**Proteome of mouse microglial cells expressing the optogenetic construct ETA after light exposure (rows 1–208 of 2507)**

Mouse microglial cells were engineered to express a light-responsive optogenetic construct called ETA and then illuminated, so that light drives the construct's activity in the cells. Microglia are the resident immune cells of the brain. Whole cells were lysed in urea buffer and analysed by label-free proteomics.

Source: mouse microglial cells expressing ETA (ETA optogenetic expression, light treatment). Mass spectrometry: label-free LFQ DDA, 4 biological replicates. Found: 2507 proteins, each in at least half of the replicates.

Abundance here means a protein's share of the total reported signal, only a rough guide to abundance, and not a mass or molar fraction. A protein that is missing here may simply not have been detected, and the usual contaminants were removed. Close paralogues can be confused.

| Gene name | Name | Amount (%) |
| --- | --- | --- |
| Hist1h2bp/H2bc4/H2bc18/… | Histone H2B type 1-P | 3.1 |
| H4c1 | Histone H4 | 2.6 |
| Actb | Actin, cytoplasmic 1 | 1.5 |
| Eef1a1 | Elongation factor 1-alpha 1 | 1.4 |
| Gapdh | Glyceraldehyde-3-phosphate dehydrogenase | 1.3 |
| H2az2/H2az1 | Histone H2A.V | 1.1 |
| Eno1 | Alpha-enolase | 1.1 |
| Hsp90aa1 | Heat shock protein HSP 90-alpha | 0.96 |
| Actc1/Acta1/Actg2/… | Actin, alpha cardiac muscle 1 | 0.89 |
| Pkm | Pyruvate kinase PKM | 0.86 |
| Ncl | Nucleolin | 0.69 |
| Tuba1b/Tuba4a | Tubulin alpha-1B chain | 0.68 |
| H1-2 | Histone H1.2 | 0.66 |
| Set | Protein SET | 0.61 |
| Slc25a5 | ADP/ATP translocase 2 | 0.6 |
| Rps7 | Small ribosomal subunit protein eS7 | 0.58 |
| Hsp90ab1 | Heat shock protein HSP 90-beta | 0.58 |
| Rpl13 | Large ribosomal subunit protein eL13 | 0.57 |
| Rpl21 | Large ribosomal subunit protein eL21 | 0.56 |
| Rps23 | Small ribosomal subunit protein uS12 | 0.56 |
| Hspa8 | Heat shock cognate 71 kDa protein | 0.54 |
| Rps3a | Small ribosomal subunit protein eS1 | 0.52 |
| Rpl8 | Large ribosomal subunit protein uL2 | 0.52 |
| Rpl3 | Large ribosomal subunit protein uL3 | 0.51 |
| Rps25 | Small ribosomal subunit protein eS25 | 0.51 |
| Hmgb2 | High mobility group protein B2 | 0.51 |
| Rpl27a | Large ribosomal subunit protein uL15 | 0.5 |
| Rps27a/Uba52/Ubb/… | Ubiquitin-ribosomal protein eS31 fusion protein | 0.49 |
| Ldha | L-lactate dehydrogenase A chain | 0.49 |
| Rpl14 | Large ribosomal subunit protein eL14 | 0.47 |
| Rpl7a | Large ribosomal subunit protein eL8 | 0.47 |
| Rps24 | Small ribosomal subunit protein eS24 | 0.47 |
| Rpl35 | Large ribosomal subunit protein uL29 | 0.47 |
| Rpl7 | Large ribosomal subunit protein uL30 | 0.46 |
| Rpl28 | Large ribosomal subunit protein eL28 | 0.46 |
| Rpl22 | Large ribosomal subunit protein eL22 | 0.45 |
| Eef2 | Elongation factor 2 | 0.45 |
| Hmgb1 | High mobility group protein B1 | 0.44 |
| Rpl13a | Large ribosomal subunit protein uL13 | 0.44 |
| Rpl24 | Large ribosomal subunit protein eL24 | 0.43 |
| Rpl18 | Large ribosomal subunit protein eL18 | 0.43 |
| Eif4a1 | Eukaryotic initiation factor 4A-I | 0.41 |
| Rps26 | Small ribosomal subunit protein eS26 | 0.41 |
| Rpl5 | Large ribosomal subunit protein uL18 | 0.41 |
| Rpl27 | Large ribosomal subunit protein eL27 | 0.41 |
| H1-4 | Histone H1.4 | 0.4 |
| Rpl4 | Large ribosomal subunit protein uL4 | 0.4 |
| Rpl32 | Large ribosomal subunit protein eL32 | 0.39 |
| Rpl19 | Large ribosomal subunit protein eL19 | 0.38 |
| Rpl6 | Large ribosomal subunit protein eL6 | 0.38 |
| Cfl1 | Cofilin-1 | 0.38 |
| Rps8 | Small ribosomal subunit protein eS8 | 0.38 |
| Rpl18a | Large ribosomal subunit protein eL20 | 0.38 |
| Rpl23a | Large ribosomal subunit protein uL23 | 0.37 |
| Npm1 | Nucleophosmin | 0.37 |
| Rpl15 | Large ribosomal subunit protein eL15 | 0.36 |
| Rpl38 | Large ribosomal subunit protein eL38 | 0.36 |
| Rpl39 | Large ribosomal subunit protein eL39 | 0.34 |
| Rpl17 | Large ribosomal subunit protein uL22 | 0.33 |
| Rps6 | Small ribosomal subunit protein eS6 | 0.32 |
| Pa2g4 | Proliferation-associated protein 2G4 | 0.32 |
| Atp5f1b | ATP synthase F(1) complex catalytic subunit beta, mitochondrial | 0.31 |
| Rpl36 | Large ribosomal subunit protein eL36 | 0.3 |
| Ppia | Peptidyl-prolyl cis-trans isomerase A | 0.3 |
| Rps4x | Small ribosomal subunit protein eS4 | 0.3 |
| Rps9 | Small ribosomal subunit protein uS4 | 0.3 |
| Hnrnpc | Heterogeneous nuclear ribonucleoproteins C1/C2 | 0.29 |
| Ywhae | 14-3-3 protein epsilon | 0.29 |
| Rpl10/Rpl10l | Large ribosomal subunit protein uL16 | 0.29 |
| Rps18 | Small ribosomal subunit protein uS13 | 0.29 |
| Rpl34 | Large ribosomal subunit protein eL34 | 0.29 |
| Rpl26 | Large ribosomal subunit protein uL24 | 0.29 |
| Pgk1 | Phosphoglycerate kinase 1 | 0.28 |
| Gpnmb | Transmembrane glycoprotein NMB | 0.28 |
| Tubb5 | Tubulin beta-5 chain | 0.28 |
| Fau | Ubiquitin-like FUBI-ribosomal protein eS30 fusion protein | 0.27 |
| Pgam1 | Phosphoglycerate mutase 1 | 0.26 |
| Rps17 | Small ribosomal subunit protein eS17 | 0.26 |
| Ybx1 | Y-box-binding protein 1 | 0.25 |
| Rps3 | Small ribosomal subunit protein uS3 | 0.25 |
| Rpl31 | Large ribosomal subunit protein eL31 | 0.25 |
| Vdac2 | Non-selective voltage-gated ion channel VDAC2 | 0.24 |
| Nme2 | Nucleoside diphosphate kinase B | 0.23 |
| Rpl30 | Large ribosomal subunit protein eL30 | 0.23 |
| Fabp5 | Fatty acid-binding protein 5 | 0.23 |
| Rps11 | Small ribosomal subunit protein uS17 | 0.23 |
| Psmd11 | 26S proteasome non-ATPase regulatory subunit 11 | 0.23 |
| Prdx1 | Peroxiredoxin-1 | 0.23 |
| H2ac20/Hist2h2aa1 | Histone H2A type 2-C | 0.23 |
| Eef1g | Elongation factor 1-gamma | 0.22 |
| Mdh2 | Malate dehydrogenase, mitochondrial | 0.22 |
| Hspd1 | 60 kDa heat shock protein, mitochondrial | 0.21 |
| Hnrnpa3 | Heterogeneous nuclear ribonucleoprotein A3 | 0.21 |
| Got2 | Aspartate aminotransferase, mitochondrial | 0.21 |
| Pfn1 | Profilin-1 | 0.2 |
| Rps15 | Small ribosomal subunit protein uS19 | 0.2 |
| Rpl29 | Large ribosomal subunit protein eL29 | 0.2 |
| Gpi | Glucose-6-phosphate isomerase | 0.2 |
| Cap1 | Adenylyl cyclase-associated protein 1 | 0.2 |
| Mybbp1a | Myb-binding protein 1A | 0.19 |
| Srsf3 | Serine/arginine-rich splicing factor 3 | 0.19 |
| Msn | Moesin | 0.19 |
| Anxa5 | Annexin A5 | 0.19 |
| Hsp90b1 | Endoplasmin | 0.19 |
| Rpl9 | Large ribosomal subunit protein uL6 | 0.19 |
| Tpi1 | Triosephosphate isomerase | 0.18 |
| Esd | S-formylglutathione hydrolase | 0.18 |
| Calr | Calreticulin | 0.18 |
| Hspa5 | Endoplasmic reticulum chaperone BiP | 0.18 |
| Hnrnpa1 | Heterogeneous nuclear ribonucleoprotein A1 | 0.18 |
| Ran | GTP-binding nuclear protein Ran | 0.18 |
| Aldoa | Fructose-bisphosphate aldolase A | 0.17 |
| Prdx4 | Peroxiredoxin-4 | 0.17 |
| Atp5f1a | ATP synthase F(1) complex subunit alpha, mitochondrial | 0.17 |
| Arf1/Arf3 | ADP-ribosylation factor 1 | 0.17 |
| Rack1 | Small ribosomal subunit protein RACK1 | 0.17 |
| Hnrnpu | Heterogeneous nuclear ribonucleoprotein U | 0.17 |
| Rplp0 | Large ribosomal subunit protein uL10 | 0.17 |
| Hmga1 | High mobility group protein HMG-I/HMG-Y | 0.16 |
| Rps16 | Small ribosomal subunit protein uS9 | 0.16 |
| Rps15a | Small ribosomal subunit protein uS8 | 0.16 |
| H1-5 | Histone H1.5 | 0.16 |
| Tkt | Transketolase | 0.15 |
| Rab6a | Ras-related protein Rab-6A | 0.15 |
| Vim | Vimentin | 0.15 |
| Rpl37a | Large ribosomal subunit protein eL43 | 0.15 |
| Rpl10a | Large ribosomal subunit protein uL1 | 0.15 |
| Slc25a3 | Solute carrier family 25 member 3 | 0.15 |
| Hnrnpa2b1 | Heterogeneous nuclear ribonucleoproteins A2/B1 | 0.15 |
| Rps14 | Small ribosomal subunit protein uS11 | 0.15 |
| Phgdh | D-3-phosphoglycerate dehydrogenase | 0.15 |
| Eif1ax | Eukaryotic translation initiation factor 1A, X-chromosomal | 0.15 |
| Srsf2 | Serine/arginine-rich splicing factor 2 | 0.14 |
| Fabp4 | Fatty acid-binding protein, adipocyte | 0.14 |
| Ssb | Lupus La protein homolog | 0.14 |
| Plek | Pleckstrin | 0.14 |
| S100a4 | Protein S100-A4 | 0.14 |
| Naca | Nascent polypeptide-associated complex subunit alpha, muscle-specific form | 0.14 |
| Pgd | 6-phosphogluconate dehydrogenase, decarboxylating | 0.14 |
| Atp6v0c | V-type proton ATPase 16 kDa proteolipid subunit c | 0.14 |
| Eif2s2 | Eukaryotic translation initiation factor 2 subunit 2 | 0.14 |
| Eif2s3x/Eif2s3y | Eukaryotic translation initiation factor 2 subunit 3, X-linked | 0.14 |
| Cct3 | T-complex protein 1 subunit gamma | 0.13 |
| Arhgdia | Rho GDP-dissociation inhibitor 1 | 0.13 |
| Cct2 | T-complex protein 1 subunit beta | 0.13 |
| Lmna | Prelamin-A/C | 0.13 |
| Ywhaz | 14-3-3 protein zeta/delta | 0.13 |
| Aprt | Adenine phosphoribosyltransferase | 0.13 |
| Cbx1 | Chromobox protein homolog 1 | 0.13 |
| Hnrnpf | Heterogeneous nuclear ribonucleoprotein F | 0.13 |
| Rpl35a | Large ribosomal subunit protein eL33 | 0.13 |
| Rpl11 | Large ribosomal subunit protein uL5 | 0.12 |
| Coro1a | Coronin-1A | 0.12 |
| Odf2l | Protein BCAP | 0.12 |
| Actg1 | Actin, cytoplasmic 2 | 0.12 |
| Vdac1 | Non-selective voltage-gated ion channel VDAC1 | 0.12 |
| Rps5 | Small ribosomal subunit protein uS7 | 0.12 |
| Mki67 | Proliferation marker protein Ki-67 | 0.12 |
| Rab1a | Ras-related protein Rab-1A | 0.12 |
| Rcc2 | Protein RCC2 | 0.12 |
| Capg | Macrophage-capping protein | 0.12 |
| Cct8 | T-complex protein 1 subunit theta | 0.12 |
| Rps27 | Small ribosomal subunit protein eS27 | 0.12 |
| Rbm8a | RNA-binding protein 8A | 0.11 |
| Rpl23 | Large ribosomal subunit protein uL14 | 0.11 |
| Cstb | Cystatin-B | 0.11 |
| Ddx39a | ATP-dependent RNA helicase DDX39A | 0.11 |
| Srsf5 | Serine/arginine-rich splicing factor 5 | 0.11 |
| Tcp1 | T-complex protein 1 subunit alpha | 0.11 |
| Rpsa | Small ribosomal subunit protein uS2 | 0.11 |
| Acadvl | Very long-chain specific acyl-CoA dehydrogenase, mitochondrial | 0.11 |
| Sh3bgrl3 | SH3 domain-binding glutamic acid-rich-like protein 3 | 0.11 |
| Ahcy | Adenosylhomocysteinase | 0.11 |
| Ptpn6 | Tyrosine-protein phosphatase non-receptor type 6 | 0.11 |
| Srsf7 | Serine/arginine-rich splicing factor 7 | 0.11 |
| Nars1 | Asparagine--tRNA ligase, cytoplasmic | 0.11 |
| Rsl1d1 | Ribosomal L1 domain-containing protein 1 | 0.11 |
| Eif3d | Eukaryotic translation initiation factor 3 subunit D | 0.11 |
| Atp1a1 | Sodium/potassium-transporting ATPase subunit alpha-1 | 0.1 |
| Canx | Calnexin | 0.1 |
| Slc25a4 | ADP/ATP translocase 1 | 0.1 |
| Srsf1 | Serine/arginine-rich splicing factor 1 | 0.1 |
| Serpinb6 | Serpin B6 | 0.1 |
| Ahsa1 | Activator of 90 kDa heat shock protein ATPase homolog 1 | 0.099 |
| Eftud2 | 116 kDa U5 small nuclear ribonucleoprotein component | 0.099 |
| Naa15 | N-alpha-acetyltransferase 15, NatA auxiliary subunit | 0.099 |
| Tmed10 | Transmembrane emp24 domain-containing protein 10 | 0.098 |
| Eif2s1 | Eukaryotic translation initiation factor 2 subunit 1 | 0.098 |
| Ddx21 | Nucleolar RNA helicase 2 | 0.096 |
| Arpc1b | Actin-related protein 2/3 complex subunit 1B | 0.096 |
| Lrrc59 | Leucine-rich repeat-containing protein 59 | 0.095 |
| Nudc | Nuclear migration protein nudC | 0.094 |
| Eif3c | Eukaryotic translation initiation factor 3 subunit C | 0.094 |
| Lgals1 | Galectin-1 | 0.094 |
| Arhgdib | Rho GDP-dissociation inhibitor 2 | 0.094 |
| Pfkm | ATP-dependent 6-phosphofructokinase, muscle type | 0.094 |
| Ctsb | Cathepsin B | 0.093 |
| Pcna | Proliferating cell nuclear antigen | 0.092 |
| Cct5 | T-complex protein 1 subunit epsilon | 0.091 |
| Hspa9 | Stress-70 protein, mitochondrial | 0.089 |
| Cct6a | T-complex protein 1 subunit zeta | 0.089 |
| Mtco2 | Cytochrome c oxidase subunit 2 | 0.089 |
| Dapk1 | Death-associated protein kinase 1 | 0.088 |
| Gsn | Gelsolin | 0.088 |
| Psat1 | Phosphoserine aminotransferase | 0.087 |
| Atp6v1a | V-type proton ATPase catalytic subunit A | 0.086 |
| Kpnb1 | Importin subunit beta-1 | 0.084 |
| Pdia3 | Protein disulfide-isomerase A3 | 0.084 |

Histones, ribosomal proteins, cytoplasmic actin, elongation factors and glycolytic enzymes head the list, as is usual for cultured cells. Immune-cell proteins such as the Toll-like receptor relative CD180 and the hematopoietic actin regulator Nckap1l are detected at lower levels.